== Polar metabolites in wild-type mouse cortex (HILIC LC-MS, positive ion mode) ==

Cortex was taken from 3-month-old male wild-type mice that served as controls in a study of Fragile X syndrome, a disorder caused by loss of the FMRP protein encoded by Fmr1. The tissue was powdered under liquid nitrogen, extracted with 80% methanol, and a targeted panel of polar metabolites was measured by hydrophilic-interaction chromatography with positive-mode mass spectrometry.

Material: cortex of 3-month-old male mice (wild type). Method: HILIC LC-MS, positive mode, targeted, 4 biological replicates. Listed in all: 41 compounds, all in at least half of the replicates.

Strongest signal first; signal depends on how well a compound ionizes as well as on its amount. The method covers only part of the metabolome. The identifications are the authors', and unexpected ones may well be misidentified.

compound	detected_in
Creatine	4/4
Nicotinamide	4/4
Carnitine	4/4
Hypoxanthine	4/4
Glutamine	4/4
Taurine	4/4
Proline	4/4
Arginine	4/4
Glutathione	4/4
Alanine	4/4
Cytosine	4/4
Phenylalanine	4/4
Lysine	4/4
Methionine	4/4
Inosine	4/4
Choline	4/4
Tyrosine	4/4
Leucine	4/4
Cytidine	4/4
S-Adenosylmethionine	4/4
Glutathione disulfide	4/4
Carnosine	4/4
Isoleucine	4/4
Tryptophan	4/4
NAD+	4/4
Homoserine	4/4
Threonine	4/4
S-Adenosylhomocysteine	4/4
Serine	4/4
Cystathionine	4/4
Asparagine	4/4
Guanine	4/4
Ornithine	4/4
Hypotaurine	4/4
FAD	4/4
NADP+	4/4
Glycine	4/4
Homocysteine	4/4
Kynurenine	4/4
Cystine	3/4
NADPH	3/4

Creatine leads the list, followed by nicotinamide, carnitine and hypoxanthine, with amino acids, glutathione and one-carbon metabolites such as S-adenosylmethionine further down. Signal intensity depends strongly on how well each compound ionizes, so glycine ranking near the bottom reflects detection rather than low tissue content. NADPH and cystine sit at the very bottom; for NADPH this is consistent with its instability during extraction.